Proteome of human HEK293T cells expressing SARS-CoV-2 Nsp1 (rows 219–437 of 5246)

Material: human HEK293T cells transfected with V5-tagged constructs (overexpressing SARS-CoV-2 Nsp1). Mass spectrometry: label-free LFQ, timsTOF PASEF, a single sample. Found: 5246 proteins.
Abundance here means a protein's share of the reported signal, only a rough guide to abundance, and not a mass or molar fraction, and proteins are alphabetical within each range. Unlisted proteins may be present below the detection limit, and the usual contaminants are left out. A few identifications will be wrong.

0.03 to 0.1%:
Gene	Accession
ACADM	P11310
ACAT2	Q9BWD1
ACIN1	Q9UKV3
AIFM1	O95831
AK2	P54819
ALDH18A1	P54886
ALDH2	P05091
ANP32A	P39687
ANP32E	Q9BTT0
ANXA2/ANXA2P2	P07355
ANXA5	P08758
AP1B1	Q10567
API5	Q9BZZ5
AQR	O60306
ARL6IP1	Q15041
ARPC1A	E9PF58
ATP5F1A	P25705
BANF1	O75531
BCCIP	Q9P287
BCLAF1	Q9NYF8
BTF3	P20290
BTF3L4	Q96K17
CAD	P27708
CALM3/CALM2/CALM1	P0DP25
CAND1	Q86VP6
CAPZB	P47756
CBX5	P45973
CELF1	Q92879
CHORDC1	Q9UHD1
CKAP4	Q07065
COPB1	P53618
COX4I1	P13073
COX5A	P20674
CPNE1	Q99829
CPSF6	Q16630
CTPS1	P17812
CYB5R3	P00387
CYC1	P08574
CYCS	P99999
DDX1	Q92499
DDX46	A0A0C4DG89
DHX15	O43143
DNAJA1	P31689
DYNC1H1	Q14204
EEF1D	E9PRY8
EFTUD2	Q15029
EIF1	P41567
EIF1AX/EIF1AY	P47813
EIF2S1	P05198
EIF2S3/EIF2S3B	P41091
EIF3A	Q14152
EIF3C/EIF3CL	Q99613
EIF3F	O00303
EIF3H	O15372
EIF4B	P23588
EIF4E	P06730
EIF4G1	Q04637
EIF4H	Q15056
EIF6	P56537
ELAVL1	Q15717
EML4	Q9HC35
EPRS1	P07814
ETFA	P13804
EZR	P15311
FAF2	Q96CS3
FAM162A	Q96A26
FBL	P22087
FDPS	P14324
FEN1	P39748
FKBP4	Q02790
FLNA	P21333
FUBP1	Q96AE4
G3BP1	Q13283
GART	P22102
GCN1	Q92616
GNB1	P62873
GOT1	P17174
GSTO1	P78417
HINT1	P49773
HMCES	Q96FZ2
HNRNPA0	Q13151
HNRNPR	O43390
HSD17B10	Q99714
IDH2	P48735
IGF2BP1	Q9NZI8
IGF2BP3	O00425
ILF2	Q12905
IMMT	Q16891
IPO7	O95373
IQGAP1	P46940
KHSRP	Q92945
KPNA1	P52294
LAMP2	P13473
LSM4	Q9Y4Z0
LTA4H	P09960
MARS1	P56192
MCM5	P33992
MDC1	Q14676
MRPL10	Q7Z7H8
MTPN	P58546
NAA15	Q9BXJ9
NAT10	Q9H0A0
NDUFB6	O95139
NONO	Q15233
NOP58	Q9Y2X3
NUDC	Q9Y266
NUMA1	Q14980
NUP62	P37198
NUTF2	P61970
OAT	P04181
PA2G4	Q9UQ80
PAICS	P22234
PARK7	Q99497
PCBP2	Q15366
PCMT1	P22061
PCNA	P12004
PDCD6IP	Q8WUM4
PFAS	O15067
PFN1	P07737
PGD	P52209
PHB2	Q99623
PNP	P00491
PPA1	Q15181
PPIB	P23284
PPP1CA/PPP1CC	P62136
PPP2R1A	P30153
PRDX3	P30048
PRKCSH	P14314
PRKDC	P78527
PRPF8	Q6P2Q9
PSMA2	P25787
PSMA5	P28066
PSMB1	P20618
PSMB2	P49721
PSMC4	P43686
PSMC6	P62333
PSMD2	Q13200
PSMD6	Q15008
PSME3	P61289
PTCD1/ATP5MF	O75127
QARS1	P47897
RAB10	P61026
RAB11B	Q15907
RAB1B/RAB1C	Q9H0U4
RACK1	P63244
RAN	P62826
RANBP1	P43487
RANBP2	P49792
RANGAP1	P46060
RAP1B/RAP1BL	P61224
RBBP7	Q16576
RBMX	P38159
RCC1	P18754
RCN1	Q15293
RFC3	P40938
RPL10	P27635
RPL12	P30050
RPL23A	P62750
RPL7	P18124
RPL7A	P62424
RPL9	P32969
RPN2	P04844
RPS14	P62263
RPS17	P08708
RPS21	P63220
RPS3	P23396
RPS4X	P62701
RPS7	P62081
RPS9	P46781
RSL1D1	O76021
RTCB	Q9Y3I0
RTN3	O95197
RTN4	Q9NQC3
SAFB	Q15424
SARS1	P49591
SCP2	P22307
SF3B1	O75533
SF3B5	Q9BWJ5
SFXN1	Q9H9B4
SLC16A1	P53985
SLC25A13	Q9UJS0
SNRNP200	O75643
SNRNP70	P08621
SNRPD3	P62318
SRP14	P37108
SRRM2	Q9UQ35
SRSF3	P84103
SRSF7	Q16629
SRSF9	Q13242
SSRP1	Q08945
STOML2	Q9UJZ1
SUMO1/SUMO1P1	P63165
SUMO2/SUMO4	P61956
SYNCRIP	O60506
TADA2A	O75478
TALDO1	P37837
TARS1	P26639
TIMM9	Q9Y5J7
TKT	P29401
TMED10	P49755
TMED2	Q15363
TPM3	A0A087WWU8
TPM4	P67936
TRA2B	P62995
TXNDC5	Q8NBS9
U2AF2	P26368
UBAP2L	Q14157
UBE2L3/UBE2L5	P68036
UMPS	P11172
UQCRC1	P31930
USP19	O94966
USP39	Q53GS9
VAPB	O95292
WDR43	Q15061
XRN2	Q9H0D6
YBX1	P67809
YWHAG	P61981
ZNF207	O43670
ZZEF1	O43149